== Importin 9 (Ipo9) in Rattus norvegicus [D4A857] ==

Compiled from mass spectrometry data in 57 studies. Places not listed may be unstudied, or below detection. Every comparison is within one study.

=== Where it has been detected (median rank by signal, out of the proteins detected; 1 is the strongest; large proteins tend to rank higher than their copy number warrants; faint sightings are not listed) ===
spermatids: rank 440 of 4200 (1 study)
spermatocytes: rank 500 of 4300 (1 study)
RCS cells: rank 460 of 3400 (1 study)
primitive heart tube: rank 680 of 7100 (1 study)
heart primordium: rank 740 of 7200 (1 study)
astrocytes: rank 610 of 3700 (1 study)
neurointermediate lobe of pituitary: rank 900 of 7400 (2 studies, 820 to 970)
cardiac fibroblasts: rank 580 of 2800 (1 study)
INS-1E cells: rank 960 of 6300 (2 studies, 610 to 1300)
INS-1 cells: rank 860 of 5000 (1 study)
frontal cortex: rank 1100 of 5800 (2 studies, 970 to 1200)
cardiomyocytes: rank 970 of 4000 (3 studies, 460 to 2600)
oligodendrocyte precursor cells: rank 900 of 3400 (1 study)
Sertoli cells: rank 1000 of 4400 (1 study)
left atrium: rank 1300 of 5600 (1 study)
cultured neuronal cells: rank 1400 of 6300 (1 study)
cortical neurons: rank 1200 of 4700 (1 study)
right atrium: rank 1500 of 5700 (1 study)
medial prefrontal cortex: rank 1400 of 4500 (1 study)
testis: rank 1600 of 5600 (1 study)
cerebral cortex: rank 1400 of 3900 (1 study)
lung: rank 2000 of 7600 (2 studies, 2000 to 2100)
thymus: rank 1500 of 3800 (1 study)
hippocampus: rank 1700 of 4800 (7 studies, 880 to 2700)
prostate: rank 1600 of 3900 (1 study)
left ventricle: rank 1900 of 5400 (1 study)
NR8383 cells: rank 2000 of 6000 (1 study)
cardiomyocyte-neuron co-culture: rank 1300 of 2500 (1 study)
right ventricle: rank 2000 of 5300 (1 study)
heart: rank 2200 of 6400 (3 studies, 2100 to 3100)
PC12 cells: rank 1700 of 3700 (2 studies, 1300 to 2100)
medial amygdala: rank 2000 of 4500 (1 study)
heart left ventricle: rank 1700 of 3300 (2 studies, 1600 to 1800)
brain: rank 1900 of 3900 (3 studies, 1800 to 2800)
neocortex: rank 1800 of 3300 (1 study)
kidney: rank 2700 of 7300 (3 studies, 2300 to 3500)
R28 cells: rank 2300 of 4200 (1 study)
kidney tubules: rank 2900 of 5900 (1 study)
bone marrow mesenchymal stromal cells: rank 3300 of 7300 (1 study)
cerebellum molecular layer: rank 2800 of 5100 (1 study)
glomerulus: rank 3100 of 6200 (1 study)
liver: rank 2800 of 4600 (3 studies, 1800 to 2900)
cerebellar white matter: rank 2900 of 4900 (1 study)
trigeminal ganglion: rank 3000 of 4800 (1 study)
nucleus accumbens: rank 3300 of 5900 (2 studies, 3100 to 3500)
spinal cord: rank 3700 of 6700 (2 studies, 3500 to 3900)
submandibular gland: rank 3200 of 4700 (1 study)

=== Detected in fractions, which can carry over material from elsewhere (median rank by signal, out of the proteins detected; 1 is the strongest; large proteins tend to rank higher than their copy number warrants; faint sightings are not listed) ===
INS-1E cells, cytoplasm: rank 600 of 6800 (1 study)
cultured neuronal cells, culture medium: rank 460 of 2900 (1 study)
L6 myoblasts, membranes: rank 890 of 6200 (1 study)
frontal cortex, synaptosomes: rank 1300 of 6700 (1 study)

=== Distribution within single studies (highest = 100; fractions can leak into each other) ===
testis 100, lung 62, kidney 45, skeletal muscle 43
fractions of INS-1E cells: cytoplasm 100, whole 31, nucleus 3, membranes 1

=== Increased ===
Tbx18 transduction vs GFP transduction [neonatal rat ventricular myocytes in culture]: 1.3-fold (n=5)

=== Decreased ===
angiotumoroid (tumor cells plus microvascular fragments) vs tumor cell spheroid [angiotumoroids of primary rat breast tumor cells co-cultured with adipose-derived microvascular fragments in low-attachment culture vs spheroids of primary rat breast tumor cells grown in low-attachment culture]: 1.7-fold (n=4)
7-day myotubes vs undifferentiated myoblasts [membrane-enriched fraction of rat L6 myoblast cell line differentiated into myotubes]: 1.4-fold (n=3)

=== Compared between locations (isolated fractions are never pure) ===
cardiac fibroblasts vs cardiomyocytes [Rattus norvegicus]: 1.5-fold lower (n=3)
cytoplasm vs total lysate [Rattus norvegicus INS-1E cells]: 2.5-fold higher (n=3)
membrane fraction vs total lysate [Rattus norvegicus INS-1E cells]: 29-fold lower (n=3)
nucleus vs total lysate [Rattus norvegicus INS-1E cells]: 9-fold lower (n=3)
left atrium vs left ventricle [heart tissue of rats]: 1.7-fold higher (n=3)
testis vs kidney [Rattus norvegicus]: 2.3-fold higher (n=4)